Rattus norvegicus Psmd1 – 26S proteasome non-ATPase regulatory subunit 1 [O88761]

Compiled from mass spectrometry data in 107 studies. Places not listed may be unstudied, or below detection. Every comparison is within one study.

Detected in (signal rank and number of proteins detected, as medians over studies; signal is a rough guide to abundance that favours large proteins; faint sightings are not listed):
- neurointermediate lobe of pituitary [no. 240 of 7400 (2 studies, 230 to 250)]
- oligodendrocyte precursor cells [no. 170 of 3400 (1 study)]
- spermatids [no. 210 of 4200 (1 study)]
- INS-1 832/13 cells [no. 190 of 3200 (1 study)]
- heart primordium [no. 300 of 7200 (1 study)]
- primitive heart tube [no. 300 of 7100 (1 study)]
- spermatocytes [no. 240 of 4300 (1 study)]
- Sertoli cells [no. 270 of 4400 (1 study)]
- RCS cells [no. 250 of 3400 (1 study)]
- thymus [no. 270 of 3800 (1 study)]
- R28 cells [no. 320 of 4200 (1 study)]
- cardiomyocyte-neuron co-culture [no. 250 of 2500 (1 study)]
- astrocytes [no. 310 of 3700 (1 study)]
- PC12 cells [no. 310 of 3600 (3 studies, 230 to 900)]
- left atrium [no. 390 of 5600 (1 study)]
- cardiac fibroblasts [no. 280 of 2800 (1 study)]
- NR8383 macrophages [no. 200 of 1300 (1 study)]
- INS-1E cells [no. 470 of 6300 (2 studies, 180 to 760)]
- right atrium [no. 450 of 5700 (1 study)]
- lateral septum [no. 390 of 3800 (1 study)]
- cardiomyocytes [no. 410 of 3500 (4 studies, 270 to 1000)]
- left ventricle [no. 550 of 5400 (1 study)]
- INS-1 cells [no. 530 of 5000 (1 study)]
- right ventricle [no. 560 of 5300 (1 study)]
- ovary [no. 380 of 2400 (1 study)]
- cortical neurons [no. 480 of 3300 (2 studies, 320 to 630)]
- medial amygdala [no. 560 of 4500 (1 study)]
- NR8383 cells [no. 520 of 3700 (2 studies, 190 to 840)]
- prostate [no. 540 of 3900 (1 study)]
- spinal dorsal horn [no. 370 of 1700 (1 study)]
- heart ventricle [no. 450 of 2100 (1 study)]
- cultured neuronal cells [no. 820 of 6300 (1 study)]
- frontal cortex [no. 830 of 5800 (2 studies, 820 to 840)]
- C6 cells [no. 380 of 1100 (2 studies, 270 to 500)]
- primary hepatocytes [no. 570 of 2200 (1 study)]
- heart left ventricle [no. 710 of 3300 (4 studies, 320 to 1100)]
- testis [no. 690 of 3000 (4 studies, 640 to 730)]
- hippocampus [no. 840 of 4200 (10 studies, middle half 590 to 1200)]
- cerebral cortex [no. 820 of 3900 (1 study)]
- neocortex [no. 760 of 3300 (1 study)]
- ependymal cells [no. 450 of 1100 (1 study)]
- cerebellum molecular layer [no. 1000 of 5100 (1 study)]
- cerebellar white matter [no. 1000 of 4900 (1 study)]
- bone marrow mesenchymal stromal cells [no. 1200 of 7300 (1 study)]
- liver [no. 850 of 3300 (13 studies, middle half 730 to 940)]
- lung [no. 1100 of 5100 (3 studies, 1100 to 1200)]
- cochlea [no. 700 of 2000 (1 study)]
- brain [no. 880 of 3000 (8 studies, middle half 580 to 1000)]
- biotube graft [no. 640 of 1600 (1 study)]
- heart [no. 940 of 3100 (12 studies, middle half 610 to 1100)]
- colon [no. 730 of 1800 (1 study)]
- spinal cord [no. 1300 of 5500 (4 studies, 1000 to 1800)]
- kidney [no. 1100 of 4000 (6 studies, 720 to 1400)]
- skeletal muscle [no. 870 of 2600 (2 studies, 860 to 880)]
- cerebrospinal fluid [no. 550 of 990 (1 study)]
- medial prefrontal cortex [no. 1200 of 4500 (1 study)]
- nucleus accumbens [no. 1500 of 5900 (2 studies, 1100 to 1800)]
- spleen [no. 990 of 2600 (1 study)]
- muscle [no. 780 of 1400 (1 study)]
- submandibular gland [no. 1500 of 4700 (1 study)]
- atrial cardiomyocytes [no. 1600 of 4400 (1 study)]
- visual cortex [no. 1000 of 1900 (1 study)]
- trigeminal ganglion [no. 1700 of 4800 (1 study)]
- kidney tubules [no. 2000 of 5900 (1 study)]
- glomerulus [no. 2500 of 6200 (1 study)]

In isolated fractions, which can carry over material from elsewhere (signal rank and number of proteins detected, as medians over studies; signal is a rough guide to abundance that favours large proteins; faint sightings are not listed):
- brain, synaptic vesicles [no. 210 of 3200 (1 study)]
- L6 myoblasts, membranes [no. 400 of 6200 (1 study)]
- liver, microsomes [no. 380 of 5400 (1 study)]
- INS-1E cells, cytoplasm [no. 460 of 6800 (1 study)]
- cultured neurons, membranes [no. 300 of 2300 (1 study)]
- prefrontal cortex, non-synaptic mitochondria [no. 250 of 960 (1 study)]
- PC12 cells, culture medium [no. 520 of 1900 (1 study)]
- frontal cortex, synaptosomes [no. 970 of 6700 (1 study)]
- cultured neuronal cells, culture medium [no. 730 of 2900 (1 study)]
- INS-1E cells, membranes [no. 1500 of 9300 (1 study)]
- hippocampus, synaptoneurosomes [no. 950 of 3800 (1 study)]

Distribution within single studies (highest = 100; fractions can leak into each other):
- testis 100, liver 65, skeletal muscle 59, kidney 48, down to heart 37
- fractions of INS-1E cells: cytoplasm 100, whole 41, membranes 18, nucleus 6

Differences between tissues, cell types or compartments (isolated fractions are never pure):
- defect callus with scaffold vs contralateral bone, diabetic rats, 21 days, in femoral bone tissue of rats: 1.4x lower (n=4)
- cytoplasm vs total lysate, in Rattus norvegicus INS-1E cells: 1.8x higher (n=3)
- membrane fraction vs total lysate, in Rattus norvegicus INS-1E cells: 2.8x lower (n=3)
- nucleus vs total lysate, in Rattus norvegicus INS-1E cells: 7.1x lower (n=3)
- testis vs kidney, in Rattus norvegicus: 1.6x higher (n=4)

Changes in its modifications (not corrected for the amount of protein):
- T311 and/or S315 phosphorylation (O88761): hyperosmotic stress vs untreated, in differentiated rat L6 myotubes: 1.9x lower (n=3)